## BUB3-interacting and GLEBS motif-containing protein ZNF207a isoform X1 (znf207a) in Danio rerio

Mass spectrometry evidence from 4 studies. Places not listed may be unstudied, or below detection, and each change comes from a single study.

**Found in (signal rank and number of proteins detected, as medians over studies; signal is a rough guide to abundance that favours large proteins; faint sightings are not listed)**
liver [rank 2000 of 5200 (1 study)]
PAC2 cells [rank 2600 of 6400 (1 study)]
larval trunk [rank 3500 of 5700 (1 study)]
embryo [rank 4500 of 7700 (1 study)]